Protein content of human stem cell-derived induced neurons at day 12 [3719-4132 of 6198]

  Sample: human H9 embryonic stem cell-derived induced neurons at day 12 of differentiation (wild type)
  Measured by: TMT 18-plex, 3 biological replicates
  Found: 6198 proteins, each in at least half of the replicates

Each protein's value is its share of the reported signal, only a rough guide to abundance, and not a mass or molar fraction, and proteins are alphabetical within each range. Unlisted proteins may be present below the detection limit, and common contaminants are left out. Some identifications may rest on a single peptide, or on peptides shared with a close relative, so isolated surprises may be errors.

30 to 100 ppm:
ABCA1 (Phospholipid-transporting ATPase ABCA1); ABCA12 (Glucosylceramide transporter ABCA12); ABCC1 (Multidrug resistance-associated protein 1); ABHD16A (Phosphatidylserine lipase ABHD16A); ACAP3 (Arf-GAP with coiled-coil, ANK repeat and PH domain-containing protein 3); ACSF3 (Malonate--CoA ligase ACSF3, mitochondrial); AFG2A (ATPase family gene 2 protein homolog A); AGPAT5 (1-acyl-sn-glycerol-3-phosphate acyltransferase epsilon); AHCYL1 (S-adenosylhomocysteine hydrolase-like protein 1); AKAP10 (A-kinase anchor protein 10, mitochondrial); ALG2 (Alpha-1,3/1,6-mannosyltransferase ALG2); ANAPC2 (Anaphase-promoting complex subunit 2); ANGEL2 (Protein angel homolog 2); ANKRD13A (Ankyrin repeat domain-containing protein 13A); ANO6 (Anoctamin-6); AP3S1 (AP-3 complex subunit sigma-1); ARGLU1 (Arginine and glutamate-rich protein 1); ARL6IP5 (PRA1 family protein 3); ARPC4 (Actin-related protein 2/3 complex subunit 4); AS3MT (Arsenite methyltransferase); ASS1 (Argininosuccinate synthase); ATG13 (Autophagy-related protein 13); ATP5ME (ATP synthase F(0) complex subunit e, mitochondrial); ATP6V0A2 (V-type proton ATPase 116 kDa subunit a 2).
ATP7A (Copper-transporting ATPase 1); ATR (Serine/threonine-protein kinase ATR); B4GALNT1 (Beta-1,4 N-acetylgalactosaminyltransferase 1); BANP (Protein BANP); BCAS3 (BCAS3 microtubule associated cell migration factor); BCAT1 (Branched-chain-amino-acid aminotransferase, cytosolic); BCL7C (B-cell CLL/lymphoma 7 protein family member C); BEND5 (BEN domain-containing protein 5); BICRA (BRD4-interacting chromatin-remodeling complex-associated protein); BMPR2 (Bone morphogenetic protein receptor type-2); BRPF1 (Peregrin); BTN2A1 (Butyrophilin subfamily 2 member A1); C11orf54 (Ester hydrolase C11orf54); C1orf50 (Uncharacterized protein C1orf50); C3orf38 (Uncharacterized protein C3orf38); C5orf22 (UPF0489 protein C5orf22); CAAP1 (Caspase activity and apoptosis inhibitor 1); CACNA1B (Voltage-dependent N-type calcium channel subunit alpha-1B); CADM4 (Cell adhesion molecule 4); CALCOCO1 (Calcium-binding and coiled-coil domain-containing protein 1); CAMKK1 (Calcium/calmodulin-dependent protein kinase kinase 1); CAT (Catalase); CBLL1 (E3 ubiquitin-protein ligase Hakai); CBR4 (3-oxoacyl-[acyl-carrier-protein] reductase).
CBS (Cystathionine beta-synthase); CCDC12 (Coiled-coil domain-containing protein 12); CCDC92 (Coiled-coil domain-containing protein 92); CCDC93 (Coiled-coil domain-containing protein 93); CCNB1 (G2/mitotic-specific cyclin-B1); CCNK (Cyclin-K); CCNYL1 (Cyclin-Y-like protein 1); CCP110 (Centriolar coiled-coil protein of 110 kDa); CD2AP (CD2-associated protein); CD99L2 (CD99 antigen-like protein 2); CDK4 (Cyclin-dependent kinase 4); CELF4 (CUGBP Elav-like family member 4); CENPQ (Centromere protein Q); CEP63 (Centrosomal protein of 63 kDa); CEP78 (Centrosomal protein of 78 kDa); CERT1 (Ceramide transfer protein); CFAP20 (Cilia- and flagella-associated protein 20); CHD6 (Chromodomain-helicase-DNA-binding protein 6); CHML (Rab proteins geranylgeranyltransferase component A 2); CHMP4A (Charged multivesicular body protein 4a); CHMP7 (Charged multivesicular body protein 7); CHN1 (N-chimaerin); CHN2 (Beta-chimaerin); CILP2 (Cartilage intermediate layer protein 2).
CIT (Citron Rho-interacting kinase); CKMT1A (Creatine kinase U-type, mitochondrial); CKS1B (Cyclin-dependent kinases regulatory subunit 1); CLDND1 (Claudin domain-containing protein 1); CNNM3 (Metal transporter CNNM3); CNOT10 (CCR4-NOT transcription complex subunit 10); CNTNAP3 (Contactin-associated protein-like 3); CNTROB (Centrobin); COASY (Bifunctional coenzyme A synthase); CPEB4 (Cytoplasmic polyadenylation element-binding protein 4); CPNE1 (Copine-1); CREB1 (Cyclic AMP-responsive element-binding protein 1); CRTC3 (CREB-regulated transcription coactivator 3); CSRNP2 (Cysteine/serine-rich nuclear protein 2); CTSB (Cathepsin B); DCAKD (Dephospho-CoA kinase domain-containing protein); DDX51 (ATP-dependent RNA helicase DDX51); DENND5B (DENN domain-containing protein 5B); DHRS1 (Dehydrogenase/reductase SDR family member 1); DLGAP5 (Disks large-associated protein 5); DNAJC3 (DnaJ homolog subfamily C member 3); DOCK3 (Dedicator of cytokinesis protein 3); DPP9 (Dipeptidyl peptidase 9); ECI1 (Enoyl-CoA delta isomerase 1, mitochondrial).
EEF1E1 (Eukaryotic translation elongation factor 1 epsilon-1); EFNB3 (Ephrin-B3); EHD4 (EH domain-containing protein 4); ENDOD1 (Endonuclease domain-containing 1 protein); ENPP1 (Ectonucleotide pyrophosphatase/phosphodiesterase family member 1); ERCC6 (DNA excision repair protein ERCC-6); ERCC6L (DNA excision repair protein ERCC-6-like); EXOSC6 (Exosome complex component MTR3); EXOSC7 (Exosome complex component RRP42); FAM162A (Protein FAM162A); FAM171A2 (Protein FAM171A2); FAM98A (Protein FAM98A); FARP2 (FERM, ARHGEF and pleckstrin domain-containing protein 2); FBXO21 (F-box only protein 21); FBXO30 (F-box only protein 30); FGD1 (FYVE, RhoGEF and PH domain-containing protein 1); FHDC1 (FH2 domain-containing protein 1); FN3KRP (Ketosamine-3-kinase); FNTB (Protein farnesyltransferase subunit beta); FSTL1 (Follistatin-related protein 1); GAB2 (GRB2-associated-binding protein 2); GALM (Galactose mutarotase); GALNT1 (Polypeptide N-acetylgalactosaminyltransferase 1); GARRE1 (Granule associated Rac and RHOG effector protein 1).
GBA2 (Non-lysosomal glucosylceramidase); GCLC (Glutamate--cysteine ligase catalytic subunit); GGT7 (Glutathione hydrolase 7); GIPC1 (PDZ domain-containing protein GIPC1); GNAI1 (Guanine nucleotide-binding protein G(i) subunit alpha-1); GOLPH3 (Golgi phosphoprotein 3); GPR107 (Protein GPR107); GPX4 (Phospholipid hydroperoxide glutathione peroxidase GPX4); GTF2E2 (Transcription initiation factor IIE subunit beta); GTF2H1 (General transcription factor IIH subunit 1); GTF3C1 (General transcription factor 3C polypeptide 1); HCN4 (Potassium/sodium hyperpolarization-activated cyclic nucleotide-gated channel 4); HDAC1 (Histone deacetylase 1); HMGB3 (High mobility group protein B3); HMGN2 (Non-histone chromosomal protein HMG-17); HSPG2 (Basement membrane-specific heparan sulfate proteoglycan core protein); IFT122 (Intraflagellar transport protein 122 homolog); IGSF8 (Immunoglobulin superfamily member 8); INTS3 (Integrator complex subunit 3); INTS7 (Integrator complex subunit 7); ISOC1 (Isochorismatase domain-containing protein 1); ITM2C (Integral membrane protein 2C); ITSN2 (Intersectin-2); JAGN1 (Protein jagunal homolog 1).
JMJD6 (Bifunctional arginine demethylase and lysyl-hydroxylase JMJD6); JPT1 (Jupiter microtubule associated homolog 1); KDM3A (Lysine-specific demethylase 3A); KHDC4 (KH homology domain-containing protein 4); KIAA0513 (Uncharacterized protein KIAA0513); KIAA0930 (Uncharacterized protein KIAA0930); KMT2B (Histone-lysine N-methyltransferase 2B); KYAT1 (Kynurenine--oxoglutarate transaminase 1); LCOR (Ligand-dependent corepressor); LCORL (Ligand-dependent nuclear receptor corepressor-like protein); LEMD2 (LEM domain-containing protein 2); LEO1 (RNA polymerase-associated protein LEO1); LGALS8 (Galectin-8); LIMK1 (LIM domain kinase 1); LMAN2L (VIP36-like protein); LMBRD2 (G-protein coupled receptor-associated protein LMBRD2); LOXL1 (Lysyl oxidase homolog 1); LPIN1 (Phosphatidate phosphatase LPIN1); LRCH3 (DISP complex protein LRCH3); LRRFIP1 (Leucine-rich repeat flightless-interacting protein 1); LRSAM1 (E3 ubiquitin-protein ligase LRSAM1); LSM14A (Protein LSM14 homolog A); LSM14B (Protein LSM14 homolog B); LYST (Lysosomal-trafficking regulator).
LZIC (Protein LZIC); MAB21L1 (Putative nucleotidyltransferase MAB21L1); MACO1 (Macoilin); MACROD2 (ADP-ribose glycohydrolase MACROD2); MAIP1 (m-AAA protease-interacting protein 1, mitochondrial); MANBA (Beta-mannosidase); MAP2K4 (Dual specificity mitogen-activated protein kinase kinase 4); MARF1 (Meiosis regulator and mRNA stability factor 1); MAST3 (Microtubule-associated serine/threonine-protein kinase 3); MCU (Calcium uniporter protein, mitochondrial); MCUB (Calcium uniporter regulatory subunit MCUb, mitochondrial); MDK (Midkine); MDP1 (Magnesium-dependent phosphatase 1); MED13 (Mediator of RNA polymerase II transcription subunit 13); METTL14 (N(6)-adenosine-methyltransferase non-catalytic subunit METTL14); METTL2B (tRNA N(3)-cytidine methyltransferase METTL2B); METTL3 (N(6)-adenosine-methyltransferase catalytic subunit METTL3); MEX3A (RNA-binding protein MEX3A); MFHAS1 (Malignant fibrous histiocytoma-amplified sequence 1); MGA (MAX gene-associated protein); MICOS13 (MICOS complex subunit MIC13); MIER3 (Mesoderm induction early response protein 3); MMP15 (Matrix metalloproteinase-15); MMTAG2 (Multiple myeloma tumor-associated protein 2).
MPHOSPH6 (M-phase phosphoprotein 6); MRGBP (MRG/MORF4L-binding protein); MRPL19 (Large ribosomal subunit protein bL19m); MRPL2 (Large ribosomal subunit protein uL2m); MRPL24 (Large ribosomal subunit protein uL24m); MRPL40 (Large ribosomal subunit protein mL40); MRPL58 (Large ribosomal subunit protein mL62); MRPS10 (Small ribosomal subunit protein uS10m); MRPS12 (Small ribosomal subunit protein uS12m); MRTFA (Myocardin-related transcription factor A); MSRA (Mitochondrial peptide methionine sulfoxide reductase); MTMR1 (Phosphatidylinositol-3-phosphate phosphatase MTMR1); MTMR3 (Phosphatidylinositol-3,5-bisphosphate 3-phosphatase MTMR3); MTMR8 (Phosphatidylinositol-3,5-bisphosphate 3-phosphatase MTMR8); MVB12B (Multivesicular body subunit 12B); NABP2 (SOSS complex subunit B1); NCBP3 (Nuclear cap-binding protein subunit 3); NCDN (Neurochondrin); NCOA3 (Nuclear receptor coactivator 3); NDE1 (Nuclear distribution protein nudE homolog 1); NDEL1 (Nuclear distribution protein nudE-like 1); NDUFAF4 (NADH dehydrogenase [ubiquinone] 1 alpha subcomplex assembly factor 4); NDUFAF7 (Protein arginine methyltransferase NDUFAF7, mitochondrial); NFATC2IP (NFATC2-interacting protein).
NFXL1 (NF-X1-type zinc finger protein NFXL1); NID1 (Nidogen-1); NIP7 (60S ribosome subunit biogenesis protein NIP7 homolog); NKIRAS2 (NF-kappa-B inhibitor-interacting Ras-like protein 2); NMD3 (60S ribosomal export protein NMD3); NMNAT1 (Nicotinamide/nicotinic acid mononucleotide adenylyltransferase 1); NOL7 (U3 small nucleolar RNA-associated protein NOL7); NOL8 (Nucleolar protein 8); NPC1 (NPC intracellular cholesterol transporter 1); NPTN (Neuroplastin); NSL1 (Kinetochore-associated protein NSL1 homolog); NUB1 (NEDD8 ultimate buster 1); NUDT2 (Bis(5'-nucleosyl)-tetraphosphatase [asymmetrical]); NUF2 (Kinetochore protein Nuf2); NUP58 (Nucleoporin p58/p45); OBSCN (Obscurin); OGFR (Opioid growth factor receptor); ONECUT2 (One cut domain family member 2); PARS2 (Probable proline--tRNA ligase, mitochondrial); PATL1 (Protein PAT1 homolog 1); PCBD1 (Pterin-4-alpha-carbinolamine dehydratase); PDPR (Pyruvate dehydrogenase phosphatase regulatory subunit, mitochondrial); PELI2 (E3 ubiquitin-protein ligase pellino homolog 2); PFKP (ATP-dependent 6-phosphofructokinase, platelet type).
PGAM5 (Serine/threonine-protein phosphatase PGAM5, mitochondrial); PGS1 (CDP-diacylglycerol--glycerol-3-phosphate 3-phosphatidyltransferase, mitochondrial); PHF14 (PHD finger protein 14); PHF3 (PHD finger protein 3); PHF6 (PHD finger protein 6); PHF8 (Histone lysine demethylase PHF8); PHKG2 (Phosphorylase b kinase gamma catalytic chain, liver/testis isoform); PHLDB2 (Pleckstrin homology-like domain family B member 2); PHLPP1 (PH domain leucine-rich repeat-containing protein phosphatase 1); PIAS2 (E3 SUMO-protein ligase PIAS2); PIMREG (Protein PIMREG); PIP5K1C (Phosphatidylinositol 4-phosphate 5-kinase type-1 gamma); PIR (Pirin); PLXNA2 (Plexin-A2); PNISR (Arginine/serine-rich protein PNISR); POLR1B (DNA-directed RNA polymerase I subunit RPA2); POLR1C (DNA-directed RNA polymerases I and III subunit RPAC1); POLR1G (DNA-directed RNA polymerase I subunit RPA34); POLR2C (DNA-directed RNA polymerase II subunit RPB3); POLR2L (DNA-directed RNA polymerases I, II, and III subunit RPABC5); PPFIA2 (Liprin-alpha-2); PPIH (Peptidyl-prolyl cis-trans isomerase H); PPIP5K1 (Inositol hexakisphosphate and diphosphoinositol-pentakisphosphate kinase 1); PPP4R4 (Serine/threonine-protein phosphatase 4 regulatory subunit 4).
PRAG1 (Inactive tyrosine-protein kinase PRAG1); PRKAA2 (5'-AMP-activated protein kinase catalytic subunit alpha-2); PRKCB (Protein kinase C beta type); PRMT3 (Protein arginine N-methyltransferase 3); PRPF39 (Pre-mRNA-processing factor 39); PRRT2 (Proline-rich transmembrane protein 2); PSTPIP2 (Proline-serine-threonine phosphatase-interacting protein 2); PTGS1 (Prostaglandin G/H synthase 1); PTMS (Parathymosin); QTRT1 (Queuine tRNA-ribosyltransferase catalytic subunit 1); R3HCC1L (Coiled-coil domain-containing protein R3HCC1L); RAB11A (Ras-related protein Rab-11A); RAB12 (Ras-related protein Rab-12); RAB13 (Ras-related protein Rab-13); RAB18 (Ras-related protein Rab-18); RAB33B (Ras-related protein Rab-33B); RAB4B (Ras-related protein Rab-4B); RAB8B (Ras-related protein Rab-8B); RAPGEF1 (Rap guanine nucleotide exchange factor 1); RAPGEF6 (Rap guanine nucleotide exchange factor 6); RBSN (Rabenosyn-5); REEP2 (Receptor expression-enhancing protein 2); RFC5 (Replication factor C subunit 5); RHEB (GTP-binding protein Rheb).
RIOK2 (Serine/threonine-protein kinase RIO2); RIPOR1 (Rho family-interacting cell polarization regulator 1); RNASEH2A (Ribonuclease H2 subunit A); RNF213 (E3 ubiquitin-protein ligase RNF213); RP2 (Protein XRP2); RPAP1 (RNA polymerase II-associated protein 1); RPGRIP1L (Protein fantom); RPL19 (Large ribosomal subunit protein eL19); RPP25L (Ribonuclease P protein subunit p25-like protein); RPP30 (Ribonuclease P protein subunit p30); RPS24 (Small ribosomal subunit protein eS24); RPS27L (Ribosomal protein eS27-like); RPS6KA3 (Ribosomal protein S6 kinase alpha-3); RPUSD3 (Mitochondrial mRNA pseudouridine synthase RPUSD3); RRS1 (Ribosome biogenesis regulatory protein homolog); SAP30BP (SAP30-binding protein); SCARB2 (Lysosome membrane protein 2); SCYL1 (N-terminal kinase-like protein); SDAD1 (Protein SDA1 homolog); SDHC (Succinate dehydrogenase cytochrome b560 subunit, mitochondrial); SDR39U1 (Epimerase family protein SDR39U1); SEC11C (Signal peptidase complex catalytic subunit SEC11C); SEC62 (Translocation protein SEC62); SELENON (Selenoprotein N).
SESN3 (Sestrin-3); SF3B4 (Splicing factor 3B subunit 4); SFXN3 (Sideroflexin-3); SGSM3 (Small G protein signaling modulator 3); SH2B1 (SH2B adapter protein 1); SH3PXD2A (SH3 and PX domain-containing protein 2A); SIGMAR1 (Sigma non-opioid intracellular receptor 1); SIPA1L2 (Signal-induced proliferation-associated 1-like protein 2); SIX1 (Homeobox protein SIX1); SLC25A1 (Tricarboxylate transport protein, mitochondrial); SLC25A22 (Mitochondrial glutamate carrier 1); SLC2A3 (Solute carrier family 2, facilitated glucose transporter member 3); SLC30A9 (Proton-coupled zinc antiporter SLC30A9, mitochondrial); SLC39A6 (Zinc transporter ZIP6); SLC9A6 (Sodium/hydrogen exchanger 6); SLU7 (Pre-mRNA-splicing factor SLU7); SMARCB1 (SWI/SNF-related matrix-associated actin-dependent regulator of chromatin subfamily B member 1); SNRPA (U1 small nuclear ribonucleoprotein A); SNX12 (Sorting nexin-12); SOX4 (Transcription factor SOX-4); SPECC1 (Cytospin-B); SRM (Spermidine synthase); STAG1 (Cohesin subunit SA-1); STBD1 (Starch-binding domain-containing protein 1).
STT3A (Dolichyl-diphosphooligosaccharide--protein glycosyltransferase subunit STT3A); STX18 (Syntaxin-18); STX7 (Syntaxin-7); SUCO (SUN domain-containing ossification factor); SUPT20H (Transcription factor SPT20 homolog); SURF2 (Surfeit locus protein 2); SYNGAP1 (Ras/Rap GTPase-activating protein SynGAP); TAF2 (Transcription initiation factor TFIID subunit 2); TAF6L (TAF6-like RNA polymerase II p300/CBP-associated factor-associated factor 65 kDa subunit 6L); TAOK2 (Serine/threonine-protein kinase TAO2); TARS3 (Threonine--tRNA ligase 2, cytoplasmic); TBC1D10A (TBC1 domain family member 10A); TBC1D10B (TBC1 domain family member 10B); TBC1D13 (TBC1 domain family member 13); TBC1D5 (TBC1 domain family member 5); TBC1D7 (TBC1 domain family member 7); TBCK (TBC domain-containing protein kinase-like protein); TBL1XR1 (F-box-like/WD repeat-containing protein TBL1XR1); TDRKH (Tudor and KH domain-containing protein); TENM3 (Teneurin-3); TET2 (Methylcytosine dioxygenase TET2); TFDP1 (Transcription factor Dp-1); TGFB2 (Transforming growth factor beta-2 proprotein); TGFBR1 (TGF-beta receptor type-1).
THNSL1 (Threonine synthase-like 1); THOC3 (THO complex subunit 3); TIAL1 (Nucleolysin TIAR); TIGD1 (Tigger transposable element-derived protein 1); TLK2 (Serine/threonine-protein kinase tousled-like 2); TMA16 (Translation machinery-associated protein 16); TMED10 (Transmembrane emp24 domain-containing protein 10); TMED5 (Transmembrane emp24 domain-containing protein 5); TMEM132A (Transmembrane protein 132A); TMEM165 (Putative divalent cation/proton antiporter TMEM165); TMEM179B (Transmembrane protein 179B); TMX1 (Thioredoxin-related transmembrane protein 1); TOR1A (Torsin-1A); TP53I3 (Quinone oxidoreductase PIG3); TPD52 (Tumor protein D52); TPP1 (Tripeptidyl-peptidase 1); TRAPPC2 (Trafficking protein particle complex subunit 2); TRMT10C (tRNA methyltransferase 10 homolog C); TRMU (Mitochondrial tRNA-specific 2-thiouridylase 1); TTC27 (Tetratricopeptide repeat protein 27); TTC38 (Tetratricopeptide repeat protein 38); TUBA4A (Tubulin alpha-4A chain); TUBGCP4 (Gamma-tubulin complex component 4); TUSC3 (Dolichyl-diphosphooligosaccharide--protein glycosyltransferase subunit TUSC3).
TUT7 (Terminal uridylyltransferase 7); UBE2Q1 (Ubiquitin-conjugating enzyme E2 Q1); UBE2V2 (Ubiquitin-conjugating enzyme E2 variant 2); UBXN1 (UBX domain-containing protein 1); URI1 (Unconventional prefoldin RPB5 interactor 1); VAPB (Vesicle-associated membrane protein-associated protein B/C); VARS2 (Valine--tRNA ligase, mitochondrial); VASH1 (Tubulinyl-Tyr carboxypeptidase 1); VEZT (Vezatin); VSNL1 (Visinin-like protein 1); VWA5B2 (von Willebrand factor A domain-containing protein 5B2); WASH2P (WAS protein family homolog 2); WDR35 (WD repeat-containing protein 35); WDR36 (WD repeat-containing protein 36); WDR45B (WD repeat domain phosphoinositide-interacting protein 3); WRNIP1 (ATPase WRNIP1); XPR1 (Solute carrier family 53 member 1); YES1 (Tyrosine-protein kinase Yes); YME1L1 (ATP-dependent zinc metalloprotease YME1L1); YTHDF1 (YTH domain-containing family protein 1); ZC3H15 (Zinc finger CCCH domain-containing protein 15); ZC3HAV1L (Zinc finger CCCH-type antiviral protein 1-like); ZEB2 (Zinc finger E-box-binding homeobox 2); ZFHX4 (Zinc finger homeobox protein 4).
ZFTRAF1 (Zinc finger TRAF-type-containing protein 1); ZNF131 (Zinc finger protein 131); ZNF644 (Zinc finger protein 644); ZNHIT6 (Box C/D snoRNA protein 1); ZRANB2 (Zinc finger Ran-binding domain-containing protein 2); ZZZ3 (ZZ-type zinc finger-containing protein 3).